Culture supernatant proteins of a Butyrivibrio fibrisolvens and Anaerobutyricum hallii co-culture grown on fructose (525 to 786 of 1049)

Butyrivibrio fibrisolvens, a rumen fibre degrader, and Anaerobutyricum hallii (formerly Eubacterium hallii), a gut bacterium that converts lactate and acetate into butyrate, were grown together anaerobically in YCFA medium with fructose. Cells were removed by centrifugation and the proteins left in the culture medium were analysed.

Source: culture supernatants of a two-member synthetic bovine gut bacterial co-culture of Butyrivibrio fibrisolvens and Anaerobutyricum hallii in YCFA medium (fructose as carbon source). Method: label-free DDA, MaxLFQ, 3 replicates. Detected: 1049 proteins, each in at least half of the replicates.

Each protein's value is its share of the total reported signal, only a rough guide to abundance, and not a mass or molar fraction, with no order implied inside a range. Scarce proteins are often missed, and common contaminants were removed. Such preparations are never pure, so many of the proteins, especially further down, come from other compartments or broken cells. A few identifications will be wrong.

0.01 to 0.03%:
AVO73685.1, RidA family protein from Megasphaera elsdenii
AVO73840.1, RnfABCDGE type electron transport complex subunit G from Megasphaera elsdenii
AVO74033.1, regulator from Megasphaera elsdenii
AVO74049.1, hypothetical protein C6362_03290 from Megasphaera elsdenii
AVO74074.1, 50S ribosomal protein L7/L12 from Megasphaera elsdenii
AVO74149.1, hypothetical protein C6362_03915 from Megasphaera elsdenii
AVO74656.1, acetyl-CoA C-acetyltransferase from Megasphaera elsdenii
AVO75011.1, outer membrane insertion signal from Megasphaera elsdenii
CS3B02G186100.1
CS5A02G359700.1
CS6D02G000200.1.cds1
SHH03328.1, hypothetical protein SAMN02745229_00046 from Butyrivibrio fibrisolvens
SHH03631.1, glutamate synthase (NADPH/NADH) small chain from Butyrivibrio fibrisolvens
SHH03747.1, Formate-tetrahydrofolate ligase from Butyrivibrio fibrisolvens
SHH06891.1, hypothetical protein SAMN02745229_00142 from Butyrivibrio fibrisolvens
SHH12339.1, beta-galactosidase from Butyrivibrio fibrisolvens
SHH12756.1, oligopeptide transport system ATP-binding protein from Butyrivibrio fibrisolvens
SHH13639.1, Glycerol-3-phosphate responsive antiterminator (mRNA-binding) from Butyrivibrio fibrisolvens
SHH13764.1, Thioredoxin reductase from Butyrivibrio fibrisolvens
SHH13842.1, cystathione beta-lyase from Butyrivibrio fibrisolvens
SHH14371.1, phosphopantothenoylcysteine decarboxylase / phosphopantothenate--cysteine ligase from Butyrivibrio fibrisolvens
SHH41036.1, ribonucrease Y from Butyrivibrio fibrisolvens
SHH41388.1, hypothetical protein SAMN02745229_00381 from Butyrivibrio fibrisolvens
SHH42085.1, zinc-ribbon domain-containing protein from Butyrivibrio fibrisolvens
SHH42285.1, Uncharacterized conserved protein, DUF1015 family from Butyrivibrio fibrisolvens
SHH42400.1, Acyl-CoA synthetase (AMP-forming)/AMP-acid ligase II from Butyrivibrio fibrisolvens
SHH42471.1, pseudouridine kinase from Butyrivibrio fibrisolvens
SHH42765.1, ACT domain-containing protein from Butyrivibrio fibrisolvens
SHH42980.1, Nicotinamidase-related amidase from Butyrivibrio fibrisolvens
SHH43026.1, nicotinate phosphoribosyltransferase from Butyrivibrio fibrisolvens
SHH46662.1, methylglyoxal synthase from Butyrivibrio fibrisolvens
SHH47680.1, ribonuclease-3 from Butyrivibrio fibrisolvens
SHH47765.1, fused signal recognition particle receptor from Butyrivibrio fibrisolvens
SHH48242.1, large subunit ribosomal protein L19 from Butyrivibrio fibrisolvens
SHH48616.1, 5'-deoxynucleotidase from Butyrivibrio fibrisolvens
SHH52696.1, PTS system, fructose-specific IIC component from Butyrivibrio fibrisolvens
SHH52740.1, phosphocarrier protein from Butyrivibrio fibrisolvens
SHH53697.1, shikimate dehydrogenase from Butyrivibrio fibrisolvens
SHH54537.1, hypothetical protein SAMN02745229_00632 from Butyrivibrio fibrisolvens
SHH55323.1, raffinose/stachyose/melibiose transport system substrate-binding protein from Butyrivibrio fibrisolvens
SHH58004.1, L-serine dehydratase from Butyrivibrio fibrisolvens
SHH58513.1, beta-glucosidase from Butyrivibrio fibrisolvens
SHH66576.1, 4-deoxy-L-threo-5-hexosulose-uronate ketol-isomerase from Butyrivibrio fibrisolvens
SHH68203.1, Vancomycin resistance protein YoaR, contains peptidoglycan-binding and VanW domains from Butyrivibrio fibrisolvens
SHH68513.1, fructokinase from Butyrivibrio fibrisolvens
SHH69128.1, putative multiple sugar transport system ATP-binding protein from Butyrivibrio fibrisolvens
SHH69207.1, Alcohol dehydrogenase, class IV from Butyrivibrio fibrisolvens
SHH82284.1, two-component system, chemotaxis family, response regulator CheV from Butyrivibrio fibrisolvens
SHH82946.1, anthranilate synthase component 2 from Butyrivibrio fibrisolvens
SHH83063.1, aspartate carbamoyltransferase from Butyrivibrio fibrisolvens
SHH84669.1, NAD(P)H-dependent flavin oxidoreductase YrpB, nitropropane dioxygenase family from Butyrivibrio fibrisolvens
SHH85517.1, 4-methyl-5(b-hydroxyethyl)-thiazole monophosphate biosynthesis from Butyrivibrio fibrisolvens
SHH85822.1, Lysophospholipase L1 from Butyrivibrio fibrisolvens
SHH88049.1, diguanylate cyclase (GGDEF) domain-containing protein from Butyrivibrio fibrisolvens
SHH88801.1, rod shape-determining protein MreB from Butyrivibrio fibrisolvens
SHH89561.1, Cytidylate kinase from Butyrivibrio fibrisolvens
SHH89950.1, small GTP-binding protein domain-containing protein from Butyrivibrio fibrisolvens
SHH90525.1, Polysaccharide deacetylase from Butyrivibrio fibrisolvens
SHH93005.1, ATP-dependent Lon protease from Butyrivibrio fibrisolvens
SHH94296.1, guanylate kinase from Butyrivibrio fibrisolvens
SHI02920.1, superoxide reductase from Butyrivibrio fibrisolvens
SHI03398.1, asparagine synthase (glutamine-hydrolysing) from Butyrivibrio fibrisolvens
SHI03554.1, UDP-4-amino-4-deoxy-L-arabinose formyltransferase / UDP-glucuronic acid dehydrogenase (UDP-4-keto-hexauronic acid decarboxylating) from Butyrivibrio fibrisolvens
SHI04368.1, UDP-N-acetylmuramate--alanine ligase from Butyrivibrio fibrisolvens
SHI04511.1, dCMP deaminase from Butyrivibrio fibrisolvens
SHI04531.1, uracil phosphoribosyltransferase from Butyrivibrio fibrisolvens
SHI04569.1, L-threonylcarbamoyladenylate synthase from Butyrivibrio fibrisolvens
SHI04668.1, large subunit ribosomal protein L9 from Butyrivibrio fibrisolvens
SHI05006.1, small subunit ribosomal protein S18 from Butyrivibrio fibrisolvens
SHI05094.1, small subunit ribosomal protein S1 from Butyrivibrio fibrisolvens
SHI11560.1, large subunit ribosomal protein L20 from Butyrivibrio fibrisolvens
SHI11573.1, dipeptidase D from Butyrivibrio fibrisolvens
SHI11586.1, transcriptional regulator, TetR family from Butyrivibrio fibrisolvens
SHI11599.1, alpha-galactosidase from Butyrivibrio fibrisolvens
SHI11772.1 from Butyrivibrio fibrisolvens
SHI11831.1, hydrogenase nickel incorporation protein HypB from Butyrivibrio fibrisolvens
SHI11888.1, dinuclear metal center protein, YbgI/SA1388 family from Butyrivibrio fibrisolvens
SHI12585.1, O-acetylhomoserine (thiol)-lyase from Butyrivibrio fibrisolvens
SHI12658.1, 6-phosphofructokinase 1 from Butyrivibrio fibrisolvens
SHI12961.1, hydrogenase expression/formation protein HypE from Butyrivibrio fibrisolvens
SHI12994.1, UDPglucose 6-dehydrogenase from Butyrivibrio fibrisolvens
SHI13530.1, Helix-turn-helix from Butyrivibrio fibrisolvens
SHI13586.1, DNA helicase-2 / ATP-dependent DNA helicase PcrA from Butyrivibrio fibrisolvens
SHI13950.1, [FeFe] hydrogenase, group B1/B3 from Butyrivibrio fibrisolvens
SHI15226.1, septum site-determining protein MinD from Butyrivibrio fibrisolvens
SHI15366.1, two-component system, chemotaxis family, response regulator CheB from Butyrivibrio fibrisolvens
SHI15672.1, transcriptional pleiotropic repressor from Butyrivibrio fibrisolvens
SHI15689.1, DNA topoisomerase-1 from Butyrivibrio fibrisolvens
SHI15931.1, adenine phosphoribosyltransferase from Butyrivibrio fibrisolvens
SHI17354.1, flagellin from Butyrivibrio fibrisolvens
SHI17447.1, flagellar hook-associated protein 2 from Butyrivibrio fibrisolvens
SHI17719.1, histidinol-phosphate aminotransferase from Butyrivibrio fibrisolvens
SHI18241.1, Putative aminopeptidase FrvX from Butyrivibrio fibrisolvens
SHI18262.1, hypothetical protein SAMN02745229_01900 from Butyrivibrio fibrisolvens
SHI18534.1, Uncharacterized protein, pyridoxamine 5'-phosphate oxidase (PNPOx-like) family from Butyrivibrio fibrisolvens
SHI18580.1, multiple sugar transport system ATP-binding protein from Butyrivibrio fibrisolvens
SHI18637.1, dihydrofolate synthase / folylpolyglutamate synthase from Butyrivibrio fibrisolvens
SHI18868.1, GAF domain-containing protein from Butyrivibrio fibrisolvens
SHI20474.1, rod shape-determining protein MreB from Butyrivibrio fibrisolvens
SHI20696.1, thiamine biosynthesis protein ThiI from Butyrivibrio fibrisolvens
SHI21986.1, Putative restriction endonuclease from Butyrivibrio fibrisolvens
SHI22471.1, L-glyceraldehyde 3-phosphate reductase from Butyrivibrio fibrisolvens
SHI22822.1, ketol-acid reductoisomerase from Butyrivibrio fibrisolvens
SHI22842.1, 3-isopropylmalate/(R)-2-methylmalate dehydratase small subunit from Butyrivibrio fibrisolvens
SHI22849.1, Chromosome partitioning ATPase, Mrp family, contains Fe-S cluster from Butyrivibrio fibrisolvens
SHI23093.1, hypothetical protein SAMN02745229_02239 from Butyrivibrio fibrisolvens
SHI23123.1, EDD domain protein, DegV family from Butyrivibrio fibrisolvens
SHI23152.1, Phosphopantetheine adenylyltransferase from Butyrivibrio fibrisolvens
SHI23258.1, radical SAM family uncharacterized protein from Butyrivibrio fibrisolvens
SHI24225.1, redox-sensing transcriptional repressor from Butyrivibrio fibrisolvens
SHI24375.1, Isopropylmalate/homocitrate/citramalate synthases from Butyrivibrio fibrisolvens
SHI24404.1, prephenate dehydrogenase from Butyrivibrio fibrisolvens
SHI25149.1, hypothetical protein SAMN02745229_02405 from Butyrivibrio fibrisolvens
SHI25315.1, alanyl-tRNA synthetase from Butyrivibrio fibrisolvens
SHI25403.1, hypothetical protein SAMN02745229_02442 from Butyrivibrio fibrisolvens
SHI25453.1, glutamate N-acetyltransferase from Butyrivibrio fibrisolvens
SHI25858.1, fumarate hydratase subunit alpha from Butyrivibrio fibrisolvens
SHI25865.1, histidine triad (HIT) family protein from Butyrivibrio fibrisolvens
SHI25992.1, cysteine desulfurase / selenocysteine lyase from Butyrivibrio fibrisolvens
SHI26876.1, preprotein translocase subunit SecA from Butyrivibrio fibrisolvens
SHI27058.1, large subunit ribosomal protein L24 from Butyrivibrio fibrisolvens
SHI27087.1, large subunit ribosomal protein L18 from Butyrivibrio fibrisolvens
SHI27143.1, small subunit ribosomal protein S11 from Butyrivibrio fibrisolvens
SHI27696.1, phosphoribosylaminoimidazole-succinocarboxamide synthase from Butyrivibrio fibrisolvens
SHI27720.1, amidophosphoribosyltransferase from Butyrivibrio fibrisolvens
SHI28465.1, UDP-galactopyranose mutase from Butyrivibrio fibrisolvens
SHI28472.1, Glycerophosphoryl diester phosphodiesterase from Butyrivibrio fibrisolvens
SHI28593.1, ATPase family associated with various cellular activities (AAA) from Butyrivibrio fibrisolvens
SHI29135.1, SH3 domain-containing protein from Butyrivibrio fibrisolvens
SHI29268.1, Uncharacterized conserved protein YaaN involved in tellurite resistance from Butyrivibrio fibrisolvens
SHI29492.1, raffinose/stachyose/melibiose transport system substrate-binding protein from Butyrivibrio fibrisolvens
SHI29681.1, beta-glucosidase from Butyrivibrio fibrisolvens
SHI29708.1, alpha-D-xyloside xylohydrolase from Butyrivibrio fibrisolvens
SHI31303.1, 4Fe-4S single cluster domain-containing protein from Butyrivibrio fibrisolvens
SHI31365.1, GDSL-like Lipase/Acylhydrolase from Butyrivibrio fibrisolvens
SHI31434.1, glucose-1-phosphate cytidylyltransferase from Butyrivibrio fibrisolvens
SHI38116.1, mannose-6-phosphate isomerase, type 1 from Butyrivibrio fibrisolvens
SHI38707.1, maltose alpha-D-glucosyltransferase/ alpha-amylase from Butyrivibrio fibrisolvens
SHI38938.1, metallo-beta-lactamase family protein from Butyrivibrio fibrisolvens
SHI39675.1, Formiminotetrahydrofolate cyclodeaminase from Butyrivibrio fibrisolvens
SHI40302.1, protein CcmA, bactofilin family from Butyrivibrio fibrisolvens
SHI40534.1, 4-hydroxy-tetrahydrodipicolinate synthase from Butyrivibrio fibrisolvens
SHI43309.1, zinc-ribbon domain-containing protein from Butyrivibrio fibrisolvens
SHI43537.1, starch phosphorylase from Butyrivibrio fibrisolvens
SHI45658.1, TIGR01440 family protein from Butyrivibrio fibrisolvens
SHI45981.1, Sugar kinase of the NBD/HSP70 family, may contain an N-terminal HTH domain from Butyrivibrio fibrisolvens
SHI46573.1, phosphoribosylglycinamide formyltransferase-1 from Butyrivibrio fibrisolvens
SHI46619.1, phosphoribosylamine--glycine ligase from Butyrivibrio fibrisolvens
SHI47077.1, arabinogalactan oligomer / maltooligosaccharide transport system permease protein from Butyrivibrio fibrisolvens
SHI47381.1, carbamoyl-phosphate synthase large subunit from Butyrivibrio fibrisolvens
SHI48752.1, Protein of unknown function from Butyrivibrio fibrisolvens
SHI49404.1, enoyl-[acyl-carrier protein] reductase II from Butyrivibrio fibrisolvens
SHI50009.1, glutathione peroxidase from Butyrivibrio fibrisolvens
SHI52630.1, glycerol kinase from Butyrivibrio fibrisolvens
SHI52903.1, beta-glucosidase from Butyrivibrio fibrisolvens
SHI53408.1, F-type H+-transporting ATPase subunit b from Butyrivibrio fibrisolvens
SHI53463.1, F-type H+-transporting ATPase subunit delta from Butyrivibrio fibrisolvens
SHI53861.1, UDP-glucose 4-epimerase from Butyrivibrio fibrisolvens
SHI56021.1, DNA gyrase subunit A from Butyrivibrio fibrisolvens
SHI56063.1, DNA gyrase subunit B from Butyrivibrio fibrisolvens
SHI58472.1, 1-deoxy-D-xylulose 5-phosphate reductoisomerase from Butyrivibrio fibrisolvens
SHI59259.1, small subunit ribosomal protein S15 from Butyrivibrio fibrisolvens
SHI59518.1, NusB antitermination factor from Butyrivibrio fibrisolvens
SHI59675.1, geranylgeranyl diphosphate synthase, type II from Butyrivibrio fibrisolvens
SHI70121.1, hypothetical protein SAMN02745229_03482 from Butyrivibrio fibrisolvens
SHI71090.1, carboxypeptidase Taq from Butyrivibrio fibrisolvens
SHI71998.1, fibro-slime domain-containing protein/pilin isopeptide linkage domain-containing protein from Butyrivibrio fibrisolvens
SHI72678.1, two-component system, chemotaxis family, response regulator CheY from Butyrivibrio fibrisolvens
SHI72801.1, aspartyl aminopeptidase from Butyrivibrio fibrisolvens
SHI73170.1, CDP-glycerol glycerophosphotransferase from Butyrivibrio fibrisolvens
SHI73318.1, DNA-binding transcriptional activator of the SARP family from Butyrivibrio fibrisolvens
SHI80385.1, hypothetical protein SAMN02745229_03658 from Butyrivibrio fibrisolvens
SHI83163.1, hypothetical protein SAMN02745229_03710 from Butyrivibrio fibrisolvens
SHI84443.1, cytidylate kinase from Butyrivibrio fibrisolvens
SHI84498.1, 4-hydroxy-3-methylbut-2-enyl diphosphate reductase from Butyrivibrio fibrisolvens
SHI88663.1, UDP-2-acetamido-2,6-beta-L-arabino-hexul-4-ose reductase from Butyrivibrio fibrisolvens
SHI90332.1, protein phosphatase from Butyrivibrio fibrisolvens
SHI94361.1, diamine N-acetyltransferase from Butyrivibrio fibrisolvens
SHI95775.1, glutamine synthetase from Butyrivibrio fibrisolvens
SHI96412.1, Membrane protease subunit, stomatin/prohibitin family, contains C-terminal Zn-ribbon domain from Butyrivibrio fibrisolvens
SHI97349.1, hypothetical protein SAMN02745229_03920 from Butyrivibrio fibrisolvens
SHI97882.1, penicillin-binding protein 1A from Butyrivibrio fibrisolvens
SHI99591.1, 5'-nucleotidase from Butyrivibrio fibrisolvens
SHJ04735.1, glutamate-5-semialdehyde dehydrogenase from Butyrivibrio fibrisolvens
SHJ06838.1, Predicted acetyltransferase from Butyrivibrio fibrisolvens
SHJ06930.1, Phosphorylase superfamily protein from Butyrivibrio fibrisolvens
SHJ07141.1, TIGR00266 family protein from Butyrivibrio fibrisolvens
SHJ13847.1, hypothetical protein SAMN02745229_04142, partial from Butyrivibrio fibrisolvens
WP_005344024.1, 30S ribosomal protein S6
WP_005344638.1, 50S ribosomal protein L13
WP_005344954.1, 30S ribosomal protein S7 from Anaerobutyricum hallii
WP_005345699.1, 50S ribosomal protein L11
WP_005347560.1, FAD-dependent oxidoreductase
WP_021906354.1, glutamate synthase large subunit
WP_021906420.1, response regulator transcription factor
WP_021907074.1, BMC domain-containing protein from Anaerobutyricum hallii
WP_021907115.1, HPr family phosphocarrier protein
WP_021907282.1, pyridoxal 5'-phosphate synthase lyase subunit PdxS
WP_021907436.1, Gfo/Idh/MocA family oxidoreductase
WP_021907603.1, peptidylprolyl isomerase
WP_021907615.1, PFL family protein
WP_021907797.1, translational GTPase TypA
WP_021907830.1, 50S ribosomal protein L22
WP_021907834.1, 50S ribosomal protein L5
WP_021908150.1, glycerol dehydrogenase
WP_096238841.1, DNA polymerase III subunit beta from Anaerobutyricum hallii
WP_096238845.1, fumarate hydratase from Anaerobutyricum hallii
WP_096238869.1, aminotransferase class V-fold PLP-dependent enzyme from Anaerobutyricum hallii
WP_096238914.1, diacylglycerol kinase family lipid kinase from Anaerobutyricum hallii
WP_096238997.1, transcription elongation factor GreA
WP_096239004.1, glycerol kinase GlpK from Anaerobutyricum hallii
WP_096239021.1, phenylalanine--tRNA ligase subunit beta from Anaerobutyricum hallii
WP_096239024.1, MBL fold metallo-hydrolase from Anaerobutyricum hallii
WP_096239080.1, proline--tRNA ligase from Anaerobutyricum hallii
WP_096239099.1, histidinol-phosphate transaminase from Anaerobutyricum hallii
WP_096239100.1, glycogen synthase GlgA from Anaerobutyricum hallii
WP_096239110.1, DegV family protein from Anaerobutyricum hallii
WP_096239176.1, AAA family ATPase from Anaerobutyricum hallii
WP_096239177.1, diaminopimelate dehydrogenase from Anaerobutyricum hallii
WP_096239185.1, ABC transporter substrate-binding protein from Anaerobutyricum hallii
WP_096239204.1, 4Fe-4S dicluster domain-containing protein
WP_096239214.1, shikimate dehydrogenase from Anaerobutyricum hallii
WP_096239237.1, ATP-binding cassette domain-containing protein from Anaerobutyricum hallii
WP_096239258.1, 6-phosphofructokinase from Anaerobutyricum hallii
WP_096239320.1, hypothetical protein from Anaerobutyricum hallii
WP_096239402.1, acetate kinase from Anaerobutyricum hallii
WP_096239411.1, hypothetical protein
WP_096239437.1, redox-sensing transcriptional repressor Rex from Anaerobutyricum hallii
WP_096239481.1, ABC transporter substrate-binding protein from Anaerobutyricum hallii
WP_096239503.1, molybdopterin-dependent oxidoreductase from Anaerobutyricum hallii
WP_096239531.1, PTS mannose/fructose/sorbose transporter family subunit IID from Anaerobutyricum hallii
WP_096239584.1, pyridoxal phosphate-dependent aminotransferase from Anaerobutyricum soehngenii
WP_096239633.1, aminopeptidase
WP_096239870.1, peptidase M16 from Anaerobutyricum hallii
WP_096240271.1, phosphoribosylformylglycinamidine synthase from Anaerobutyricum hallii
WP_096240281.1, cysteine synthase A
WP_096240426.1, aspartate aminotransferase family protein
WP_096240489.1, glutamine--tRNA ligase/YqeY domain fusion protein from Anaerobutyricum hallii
WP_096240733.1, phosphoribosylamine--glycine ligase from Anaerobutyricum hallii
WP_096240864.1, hydratase from Anaerobutyricum hallii
WP_096240912.1, threonine synthase from Anaerobutyricum hallii
WP_096240951.1, valine--tRNA ligase from Anaerobutyricum hallii
WP_096240959.1, aminoacyl-histidine dipeptidase from Anaerobutyricum hallii
WP_096241213.1, DNA-directed RNA polymerase subunit beta'
WP_096241256.1, peptide chain release factor 3
WP_096241308.1, isoleucine--tRNA ligase from Anaerobutyricum hallii
WP_096241315.1, hypoxanthine phosphoribosyltransferase from Anaerobutyricum hallii
WP_096241435.1, 6-phosphofructokinase
WP_096241539.1, UDP-N-acetylmuramoyl-L-alanyl-D-glutamate--2,6-diaminopimelate ligase from Anaerobutyricum hallii
WP_096241574.1, glycine--tRNA ligase from Anaerobutyricum hallii
WP_096241576.1, amidophosphoribosyltransferase
WP_096241700.1, DNA-directed RNA polymerase subunit beta

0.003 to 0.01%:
SHH02998.1, 3-isopropylmalate dehydrogenase from Butyrivibrio fibrisolvens
SHH68005.1, DNA mismatch repair protein MutS2 from Butyrivibrio fibrisolvens
SHI04039.1, N-acylneuraminate cytidylyltransferase from Butyrivibrio fibrisolvens
SHI19994.1, glucuronate isomerase from Butyrivibrio fibrisolvens
SHI67028.1, transcriptional regulator, TetR family from Butyrivibrio fibrisolvens
SHI76335.1, Cytidylate kinase from Butyrivibrio fibrisolvens
SHI95733.1, glutamate synthase (ferredoxin) from Butyrivibrio fibrisolvens
WP_096239835.1, DNA-binding protein from Anaerobutyricum hallii
WP_096241551.1, glycogen synthase
WP_157908600.1, PHP domain-containing protein from Anaerobutyricum hallii